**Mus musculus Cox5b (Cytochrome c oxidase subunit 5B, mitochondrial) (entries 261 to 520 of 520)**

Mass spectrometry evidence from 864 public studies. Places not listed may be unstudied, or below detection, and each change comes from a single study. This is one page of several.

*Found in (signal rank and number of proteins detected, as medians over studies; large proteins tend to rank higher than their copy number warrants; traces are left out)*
* blastocyst [rank 1200 of 4300 (4 studies, 660 to 1600)]
* RAW264.7 cells (Mus musculus with Streptococcus suis) [rank 980 of 2800 (1 study)]
* gonadal white adipose tissue [rank 600 of 1000 (1 study)]
* 8-cell embryo [rank 910 of 2400 (3 studies, 570 to 1300)]
* NIH-3T3 cells [rank 1300 of 4900 (7 studies, 250 to 1800)]
* lineage-negative bone marrow cells [rank 1200 of 4000 (1 study)]
* B16-F10 cells [rank 1600 of 7400 (1 study)]
* urine [rank 870 of 2000 (1 study)]
* gastruloids [rank 1400 of 5000 (1 study)]
* monocytic MDSCs [rank 870 of 1900 (1 study)]
* NSC-34 cells [rank 1600 of 6300 (1 study)]
* pancreatic ductal adenocarcinoma xenograft (Homo sapiens with Mus musculus) [rank 1100 of 2800 (1 study)]
* N9 microglia [rank 1700 of 6300 (1 study)]
* suprachiasmatic nucleus [rank 820 of 1500 (1 study)]
* synovial fluid cells [rank 1200 of 3100 (1 study)]
* lung neutrophils [rank 1300 of 3800 (1 study)]
* MH22a cells [rank 1800 of 6300 (1 study)]
* NCU10K cells [rank 1400 of 3600 (1 study)]
* cecal contents (microbial community with Mus musculus) [rank 970 of 1800 (1 study)]
* immortalized macrophages [rank 1600 of 4900 (1 study)]
* cortical astrocytes [rank 1800 of 6500 (1 study)]
* lens [rank 1300 of 3100 (2 studies, 1100 to 1500)]
* Pfa1 cells [rank 1500 of 4100 (1 study)]
* CGR8 cells [rank 1800 of 6000 (1 study)]
* muscle satellite cells [rank 1200 of 2700 (1 study)]
* mesangial cells [rank 1400 of 3500 (1 study)]
* cardiac endothelial cells [rank 1100 of 2100 (1 study)]
* neocortex [rank 1700 of 5100 (1 study)]
* iKras PDAC cells [rank 1700 of 5100 (1 study)]
* induced regulatory T cells [rank 1500 of 3800 (1 study)]
* saliva [rank 1300 of 2700 (1 study)]
* glomerular endothelial cells [rank 1600 of 4000 (1 study)]
* cortical neurons (Mus musculus with West Nile virus) [rank 1700 of 4800 (1 study)]
* forepaw [rank 1500 of 3500 (1 study)]
* metaphase II oocytes [rank 1000 of 1600 (1 study)]
* forebrain excitatory neurons [rank 1700 of 4700 (1 study)]
* thoracic aorta [rank 1700 of 4400 (2 studies, 240 to 3100)]
* cancer-associated fibroblasts [rank 1900 of 5500 (1 study)]
* embryo head [rank 2200 of 7400 (1 study)]
* dorsal root ganglion macrophages [rank 1100 of 1900 (1 study)]
* hippocampal slice culture [rank 1100 of 1800 (1 study)]
* C2C12 cells [rank 2100 of 6100 (2 studies, 410 to 3800)]
* medial prefrontal cortex [rank 1400 of 2400 (1 study)]
* J774A.1 cells [rank 2100 of 5900 (1 study)]
* CT26 cells [rank 1300 of 2100 (1 study)]
* spinal cord neural stem cells [rank 2000 of 5400 (1 study)]
* tail tendon [rank 1400 of 2300 (1 study)]
* lung tumor-derived cells [rank 1200 of 1800 (1 study)]
* head [rank 2200 of 5800 (1 study)]
* B cells [rank 2300 of 6000 (3 studies, 950 to 3700)]
* Pfa1 embryonic fibroblasts [rank 1700 of 2800 (1 study)]
* mammary xenograft tumor (Homo sapiens with Mus musculus) [rank 2900 of 8100 (1 study)]
* B16 cells [rank 3000 of 5600 (1 study)]
* LLC cells [rank 3000 of 5500 (1 study)]
* retinal progenitor cells [rank 2800 of 4700 (1 study)]
* spleen B cells [rank 3300 of 5300 (1 study)]
* lymph node T cells [rank 4300 of 7000 (1 study)]
* ML-1 cells [rank 4400 of 7000 (1 study)]

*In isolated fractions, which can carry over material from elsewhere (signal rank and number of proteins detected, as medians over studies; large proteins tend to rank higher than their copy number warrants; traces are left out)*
* GT1-7 cells, light organelle pellet [rank 26 of 3500 (1 study)]
* heart, membranes [rank 36 of 3800 (2 studies, 6 to 65)]
* GT1-7 cells, mitochondria [rank 40 of 3400 (1 study)]
* brain, mitochondrial-derived vesicles [rank 15 of 330 (1 study)]
* prefrontal cortex, synaptic membranes [rank 54 of 3100 (1 study)]
* inferior colliculus, synaptosome-enriched P2 fraction [rank 70 of 4700 (1 study)]
* hippocampus, P2 membrane fraction [rank 61 of 2900 (1 study)]
* heart, mitochondria [rank 35 of 890 (13 studies, middle half 22 to 49)]
* kidney tubular epithelial cells, mitochondria [rank 45 of 1400 (1 study)]
* heart, integral membranes [rank 40 of 1100 (1 study)]
* kidney, mitochondria [rank 50 of 1600 (1 study)]
* primary hepatocytes, culture medium [rank 70 of 2900 (1 study)]
* liver, membranes [rank 94 of 3500 (1 study)]
* spinal cord, insoluble fraction [rank 110 of 3800 (1 study)]
* cerebellum, synaptic membranes [rank 100 of 3000 (1 study)]
* brain, mitochondria [rank 91 of 2400 (3 studies, 72 to 150)]
* striatum, synaptosomes [rank 170 of 7800 (1 study)]
* brown adipocytes, mitochondria [rank 110 of 3200 (1 study)]
* hippocampus, synaptic membranes [rank 100 of 2900 (1 study)]
* brain, peptide fraction (molecular weight cut-off filtrate) [rank 53 of 630 (1 study)]
* cerebral cortex, synaptic fraction [rank 92 of 1700 (1 study)]
* skeletal muscle, mitochondria [rank 62 of 680 (2 studies, 43 to 80)]
* brown adipose tissue, mitochondria [rank 86 of 1100 (6 studies, 43 to 240)]
* striatum, synaptic mitochondria [rank 85 of 1000 (1 study)]
* hippocampus, synaptosomes [rank 150 of 3100 (5 studies, 21 to 410)]
* kidney, integral membranes [rank 120 of 1700 (1 study)]
* hippocampus, autophagic vesicles [rank 120 of 1800 (1 study)]
* skeletal muscle, soluble fraction [rank 170 of 3100 (1 study)]
* heart, amyloid fibrils [rank 53 of 310 (1 study)]
* brain, synaptoneurosomes [rank 200 of 4300 (1 study)]
* striatum, synaptic membranes [rank 160 of 2700 (2 studies, 42 to 280)]
* neocortex, polysomes [rank 140 of 2000 (1 study)]
* kidney, nuclear extract [rank 300 of 7200 (1 study)]
* brain and spinal cord, myelin [rank 240 of 4400 (1 study)]
* cerebral cortex, synaptosomes [rank 340 of 8100 (1 study)]
* skeletal muscle, integral membranes [rank 130 of 1100 (1 study)]
* spleen, integral membranes [rank 190 of 2200 (1 study)]
* skeletal muscle, myofibrillar fraction [rank 130 of 1100 (1 study)]
* hepatic stellate cells, membranes [rank 260 of 3900 (1 study)]
* liver, mitochondria [rank 200 of 2000 (7 studies, 32 to 330)]
* synaptosomes [rank 240 of 3000 (1 study)]
* liver, nuclear extract [rank 360 of 6500 (1 study)]
* cortical neuron soma, soma [rank 360 of 5800 (1 study)]
* cerebral cortex, synaptoneurosomes [rank 350 of 5500 (2 studies, 190 to 520)]
* retina, membranes [rank 340 of 4200 (1 study)]
* bone marrow, membranes [rank 480 of 8500 (1 study)]
* small intestinal epithelial cells, membranes [rank 440 of 6400 (1 study)]
* intestine, integral membranes [rank 240 of 1900 (1 study)]
* cerebellar neurons, axons [rank 190 of 1100 (1 study)]
* cerebral cortex, synaptic membranes [rank 190 of 1100 (1 study)]
* T-cell blasts, exosomes [rank 330 of 3500 (1 study)]
* lung, insoluble fraction [rank 250 of 2000 (1 study)]
* sciatic nerve, myelin [rank 180 of 1000 (1 study)]
* brain, membranes [rank 360 of 3700 (4 studies, 72 to 680)]
* brain, synaptic vesicles [rank 340 of 3100 (1 study)]
* heart, decellularized extracellular matrix [rank 320 of 2600 (1 study)]
* prostate dorsolateral lobe, extracellular matrix [rank 210 of 1200 (1 study)]
* heart left ventricle, soluble fraction [rank 400 of 3800 (1 study)]
* brain, myelin [rank 260 of 1600 (1 study)]
* forebrain, integral membranes [rank 300 of 1900 (1 study)]
* intestinal organoids, mitochondria [rank 360 of 2700 (1 study)]
* striatum, crude synaptosomes [rank 210 of 830 (1 study)]
* RAW264.7 cells, phagosomes [rank 400 of 2800 (1 study)]
* urinary bladder, integral membranes [rank 320 of 1800 (1 study)]
* adipocytes, extracellular vesicles [rank 320 of 1800 (1 study)]
* embryonic stem cells, nucleus [rank 640 of 6700 (1 study)]
* brain, pericentric heterochromatin [rank 440 of 2800 (1 study)]
* splenic dendritic cells, intracellular compartment [rank 330 of 1500 (1 study)]
* brain, nucleus [rank 470 of 3100 (1 study)]
* retina photoreceptor segments, photoreceptor segments [rank 470 of 3000 (1 study)]
* liver, cytoplasm [rank 710 of 6600 (1 study)]
* gonadal white adipocytes, culture medium [rank 740 of 6900 (1 study)]
* B16-F10 cells, protein aggregates [rank 330 of 1400 (1 study)]
* neocortex, 80S ribosomes [rank 430 of 2200 (1 study)]
* cortical neurons, axons [rank 310 of 1100 (1 study)]
* frontal cortex, synaptosomes [rank 520 of 2800 (1 study)]
* primary hepatocytes, insoluble fraction [rank 470 of 2200 (1 study)]
* lung, integral membranes [rank 470 of 2200 (1 study)]
* striatum synaptosomes, synaptosomes [rank 570 of 2500 (1 study)]
* lung, nuclear extract [rank 990 of 7400 (1 study)]
* skeletal muscle, insoluble fraction [rank 490 of 1800 (1 study)]
* liver, nucleus [rank 630 of 2800 (1 study)]
* mesothelial cells, membranes [rank 940 of 6000 (1 study)]
* cortical neuron neurites, neurites [rank 880 of 4500 (1 study)]
* stem cells, chromatin [rank 900 of 4300 (1 study)]
* gastrocnemius muscle, soluble fraction [rank 1000 of 4300 (1 study)]
* C2C12 cells, nucleus [rank 1300 of 5800 (1 study)]
* lung, extracellular vesicles [rank 1000 of 3600 (1 study)]
* cerebral cortex, cytosol [rank 1700 of 8200 (1 study)]

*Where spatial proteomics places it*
* mitochondrion [cortical neurons, kidney, liver, tibialis anterior muscle, E14TG2a cells, RAW264.7 cells]

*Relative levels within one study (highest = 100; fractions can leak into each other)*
* right ventricle 100, left ventricle 72, right atrium 35, left atrium 34
* heart 100, kidney 73, telencephalon 62, liver 48, down to spleen 26
* kidney 100, lung 83, spleen 18, thymus 17
* brain nucleus 100, brain pericentric heterochromatin 91, liver nucleus 47, liver pericentric heterochromatin 25
* skeletal muscle 100, muscle-tendon junction 61, tendon 10
* BV-2 cells 100, microglia 55, cultured microglia 6
* heart 100, skeletal muscle 45, kidney 33, liver 20, down to spleen 1
* dorsal spinal cord 100, dorsal root ganglion 32, paw skin 15, sciatic nerve 14
* fractions of 4T1 cells: motile vesicles 100, 2800 g pellet 97, blebbisomes 91, large extracellular vesicles 17, down to small extracellular vesicles 2

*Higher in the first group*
* primary B cells from mouse lymph nodes; activated vs naive: 2.9x (n=3)
* B cells purified from lymph nodes of adult C57BL/6 mice; anti-IgM + IL-4 (40 h) vs naive: 1.5x (n=3)
* biceps femoris muscle of young mice; voluntary wheel running vs sedentary, female mice at ZT4: 1.7x (n=3)
* brain of C57BL/6J mice; 4 weeks vs 1 week of age: 2.9x (n=9)
* C2C12 mouse myoblast cells; Zbed6 knockout vs wild type: 1.5x
* decellularized extracellular matrix of colon from mice; DSS colitis day 38 vs healthy: 5.2x (n=5)
* mouse embryonic fibroblasts and early iPSC colonies during reprogramming with Yamanaka factors; CYLD-deficient vs wild-type, day 3 of reprogramming: 2.4x (n=3)
* mouse embryonic fibroblasts and early iPSC colonies during reprogramming with Yamanaka factors; CYLD-deficient vs wild-type, day 4 of reprogramming: 2x (n=3)
* mouse HL-1 cardiomyocyte cells; hypoxia (10% O2) 48 h vs normoxia: 2.8x (n=3)
* cultured mouse keratinocytes co-cultured with dermal fibroblasts; Foxn1 overexpression vs GFP control, both in hypoxia: 1.6x
* kidney of C57BL/6J mice; 4 weeks vs 1 week of age: 3.3x (n=10)
* liver of C57BL/6J mice; 4 weeks vs 1 week of age: 1.6x (n=10)
* mouse lung tumor-derived cells expressing Eml4-Alk variant 3; brigatinib vs DMSO: quantified only in V3 brigatinib (n=4)
* mouse lung tumor-derived cells expressing Eml4-Alk variant 3; lorlatinib vs DMSO: quantified only in V3 lorlatinib (n=4)
* oocyte-like cells (mini-oocytes) induced in culture from mouse embryonic stem cells vs fully grown oocytes collected from ovaries of mice; 4F mini-oocytes (day 21) vs in vivo fully grown oocytes: 1.5x (n=3)
* oocyte-like cells (mini-oocytes) induced in culture from mouse embryonic stem cells vs fully grown oocytes collected from ovaries of mice; 8F mini-oocytes (day 21) vs in vivo fully grown oocytes: 1.9x (n=3)
* mouse NIH/3T3 fibroblasts; cycloheximide vs control: 1.6x (n=4)
* subcutaneous white adipose tissue of male C57BL/6J mice; cold (5 °C) vs thermoneutral (30 °C), 3 weeks: 5.2x (n=5)
* superior mesenteric artery of 14-week-old mice; smooth muscle-specific LRP1 knockout vs wild type: 7.6x (n=4)

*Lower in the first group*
* 3T3-L1 adipocytes differentiated in culture; Lactobacillus reuteri lysate vs untreated, day 8 of differentiation: 1.5x (n=4)
* aorta of Ldlr-deficient mice; high-fat diet vs regular chow diet, 3 months: 1.5x (n=4)
* primary B cells from mouse lymph nodes, activated in culture; LPS + IL-4 stimulation vs naive: 6.8x (n=3)
* CD19+ B cells sorted from lymph nodes of adult C57BL/6 mice; LPS and IL-4 (24 h) vs naive: 3.2x (n=3)
* single pre-implantation mouse embryos; FOXO inhibitor vs none, both under mTOR inhibitor for 5 days: 1.7x (n=4)
* brown adipose tissue of adult mice; germline Ucp1 knockout vs wild type: 2.3x (n=8)
* primary CD4+ T cells from mice transduced with a Foxk1 vector vs primary CD4+ T cells from mice transduced with an empty vector; FOXK1 overexpression vs empty vector, both activated with CD3/CD28 for 48 h: 2.1x (n=4)
* CD8+ T cells from wild-type mice; CD3/CD28 stimulation for 48 h vs not stimulated, Foxk1 knockout: 2.3x (n=4)
* EpCAM+ colonic epithelial cells sorted from distal colon of C57BL/6 mice; wild-type C. rodentium-attached cells (6 dpi) vs uninfected: 1.5x (n=3)
* EpCAM+ colonic epithelial cells sorted from distal colon of C57BL/6 mice; CRM12 C. rodentium-attached cells (6 dpi) vs uninfected: 1.4x (n=3)
* in vitro activated cytotoxic T lymphocytes from mouse, maintained in IL-2; Usp30 knockout vs wild type, IL-2 maintained: 3.7x (n=4)
* in vitro activated cytotoxic T lymphocytes from mouse, maintained in IL-2; Usp30 knockout vs wild type, both restimulated with anti-CD3 for 4.5 h: 2.1x (n=4)
* in vitro activated cytotoxic T lymphocytes from mouse, maintained in IL-2; Usp30 knockout vs wild type, both restimulated with anti-CD3 for 4.5 h plus cycloheximide: 6.2x (n=4)
* in vitro activated cytotoxic T lymphocytes from mouse, maintained in IL-2; cycloheximide vs none, during 4.5 h anti-CD3 restimulation, Usp30 knockout: 3.5x (n=4)
* mouse E14Tg2a embryonic stem cells; CHIR99021 only (PD0325901 withdrawn) for 3 days vs 2iL: 1.7x (n=3)
* mouse E14Tg2a embryonic stem cells; PD0325901 only (CHIR99021 withdrawn) for 3 days vs 2iL: 2x (n=3)
* ribosome-associated proteins enriched by RAPIDASH from mouse E14 embryonic stem cells vs ribosome-containing sucrose cushion pellet from mouse E14 embryonic stem cells; RAPIDASH eluate vs sucrose cushion pellet: 2.3x (n=3)
* epididymal visceral white adipose tissue of mice; 8 weeks high-fat diet vs 8 weeks regular chow: 3.9x (n=5)
* epididymal visceral white adipose tissue of mice; 4 weeks high-fat diet then 4 weeks chow vs 8 weeks regular chow: 5x (n=5)
* gastrocnemius muscle of adult male mice; COX10 knockout vs wild type: 5.7x (n=3)
* ultrapure mitochondria isolated from hearts of 11-week-old mice; Ssbp1 knockout vs control: 2.7x (n=5)
* ultrapure mitochondria isolated from hearts of 17-week-old mice; Ssbp1 knockout vs control: 5.5x (n=5)
* heart tissue of mice; heterozygous Chchd10 mutant knock-in vs wild type: 2x (n=4)
* heart of young mice; cardiac-specific Cox10 knockout vs wild type: 4.8x (n=5)
* Percoll-purified mitochondria from hearts of mice; Polrmt knockout vs control: 4.8x (n=9)
* Percoll-purified mitochondria from hearts of mice; Tfam knockout vs control: 6.7x (n=2)
* Percoll-purified mitochondria from hearts of mice; Mterf4 knockout vs control: 15x (n=4)
* Percoll-purified mitochondria from hearts of mice; Lrpprc knockout vs control: 11x (n=3); this study has 2 more such comparisons
* hearts of adult C57BL/6J mice; Alpk3 W1538X mutant (control AAV9) vs wild type: 1.7x (n=5)
* NP-40 soluble fraction of left ventricles of 14-17 week old mice; Rbm20 P635L knock-in vs wild type: 1.6x (n=6)
* NP-40 soluble fraction of left ventricles of 14-17 week old mice; Rbm20 R636Q knock-in vs wild type: 1.9x (n=6)
* kidney of adult mice; unilateral ureteral obstruction vs sham operation: 3.1x (n=5)
* kidney of male mice; ischemia-reperfusion injury vs sham, both on methionine-deprived diet: 1.5x (n=3)
* mitochondria isolated from liver of adult C3H/HeJ mice; DEN-induced tumor vs nontumor tissue of DEN-treated mice: 1.8x (n=9)
* liver of 1-year-old mice; Fbxl4 knockout vs wild type: 1.5x (n=3)
* liver of LAP-tTA/tetO-MYC mice; MYC-driven hepatocellular carcinoma (MYC on) vs normal liver (MYC off): 4.4x (n=9)
* liver tissue of adult male C57BL/6N mice on a chow diet; IMT vs vehicle, both on a chow diet: 5.1x (n=3)
* liver tissue of adult male C57BL/6N mice on a high-fat diet; IMT vs vehicle, both on a high-fat diet: 4.6x (n=3)
* ultrapure mitochondria isolated from liver of adult male C57BL/6N mice on a chow diet; IMT vs vehicle, both on a chow diet: 5.2x (n=3)
* ultrapure mitochondria isolated from liver of adult male C57BL/6N mice on a high-fat diet; IMT vs vehicle, both on a high-fat diet: 5.6x (n=3)
* liver of adult male C57BL/6J mice; high-fat diet alternating with ketogenic diet vs high-fat diet alone: 2.1x (n=2)
* cytoplasmic fraction of livers from 3-month-old C57BL/6 mice; hepatocyte Atg7 knockout with p62 S351A vs control: 1.6x
* mouse macrophages in culture; Neisseria OMVs (50 µg/mL, 24 h) vs PBS: 1.5x (n=3)
* mouse MH22a hepatoma cells; tirapazamine-resistant subline (kept in 5 µM tirapazamine) vs parental line: 1.4x (n=3)
* mouse NIH-3T3 fibroblasts; valinomycin vs vehicle: 1.7x (n=3)
* YFP-high sorted Purkinje neurons of mice; Mfn2 knockout vs control, at 8 weeks: 2.4x (n=3)
* phagosomes isolated from RAW264.7 mouse macrophages; IFN-γ activation vs resting: 2.4x (n=3)
* right ventricle of mice; Pkp2 conditional knockout vs control: 2.3x (n=5)
* skeletal muscle of C57BL/6N mice; CAG-TFAM overexpression vs control: 5.1x (n=4)
* sperm from the cauda epididymis of 8-week-old male mice; Tmem232 knockout vs wild type: 1.7x (n=3)
* splenic B cells from adult C57BL/6J mice; fluvastatin pre-treatment vs none, both LPS + IL-4 in normal medium: 2x (n=4)
* striatum of 30-week-old male mice; PolgA mtDNA mutator vs wild type, both sedentary: 1.4x (n=4)

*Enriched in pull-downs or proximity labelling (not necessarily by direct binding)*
* APEX2 proximity-labelling streptavidin pull-downs from mouse C2C12 myoblasts; Twinkle-APEX2 vs empty vector: quantified only in Twinkle-APEX2 (n=3)
* APEX2 proximity-labelling streptavidin pull-downs from mouse C2C12 myoblasts; Twinkle-K320E-APEX2 vs empty vector: quantified only in K320E-APEX2 (n=3)
* streptavidin pull-downs of biotin-tetrazine clicked proteins from mouse DC2.4 dendritic cells; 10 µM sterculic acid vs vehicle, no LPS: 4.9x (n=3)
* streptavidin pull-downs of biotin-tetrazine clicked proteins from mouse DC2.4 dendritic cells; 10 µM sterculic acid vs vehicle, both after 100 ng/mL LPS for 24 h: 3.9x (n=3)
* anti-FLAG pull-downs from Atg7 knockout mouse embryonic fibroblasts; ATG7(2) pull-down vs empty vector pull-down: 6.7x (n=3)
* immunoprecipitates from mouse olfactory bulb extract; anti-Neuroligin 2 IP vs anti-Gria2/3 control IP: 2.2x (n=4)
* antibody-guided proximity-labeling pull-downs from mouse RAW264.7 macrophage cells; SSBP1 antibody vs PABPC1 antibody: 4.1x (n=3)

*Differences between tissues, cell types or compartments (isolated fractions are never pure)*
* extracellular vesicles from mouse 4T1 breast cancer cells; MoVes vs small EVs: 56x higher (n=3)
* extracellular vesicles from mouse 4T1 breast cancer cells; MoVes vs large EVs: 5.2x higher (n=3)
* Mus musculus; abscess interface vs cortex, 10 days post infection: 10x lower (n=2)
* Mus musculus brain; MDVs vs parental mitochondria, PINK1 wild-type: 9.5x higher (n=3)
* Mus musculus brain; MDVs vs parental mitochondria, PINK1 knockout: 8.3x higher (n=3)
* Mus musculus; dorsal spinal cord vs dorsal root ganglia: 3.1x higher (n=6)
* Mus musculus; heart vs skeletal muscle: 2.8x higher (n=4)
* laser-capture microdissected regions of mouse small intestine; crypt region (Paneth cell-enriched) vs smooth muscle: 4.4x lower (n=3)
* Mus musculus; kidney vs brain: 1.5x higher (n=2)
* Mus musculus nuclear extract; kidney vs liver, ZT7: 7.1x higher (n=3)
* Mus musculus; abscess vs cortex, 4 days post infection: 3.6x lower (n=3)
* Mus musculus; abscess vs cortex, 10 days post infection: 11x lower (n=2)
* heart tissue of mice; left atrium vs left ventricle: 1.9x lower (n=3)
* Mus musculus; liver vs kidney: 1.5x lower (n=4)
* Mus musculus nuclear extract; lung vs liver, ZT10: 4.4x lower (n=3)
* Mus musculus; pDC vs cDC2: 4.7x higher (n=4)
* Mus musculus; outer nuclear layer vs photoreceptor segments, in control mice: 11x lower (n=6)
* heart tissue of mice; right atrium vs right ventricle: 2.8x lower (n=3)
* Mus musculus; epithelial cell-enriched fraction vs whole jejunum tissue: 1.8x higher (n=9)
* Mus musculus T-cell blasts; TIS vs parental cell lysate: 78x lower (n=3)
* Mus musculus T-cell blasts; exosomes vs parental cell lysate: 59x lower (n=3)
* Mus musculus T-cell blasts; TIS vs parental cell lysate: 12x lower (n=3)
* Mus musculus; telencephalon vs cerebellum: 1.7x higher (n=4)
* soleus muscle of mice, dissected into parts; tendon vs central muscle: 10x lower (n=4)
* soleus muscle of mice, dissected into parts; tendon vs muscle-tendon junction: 6x lower (n=4)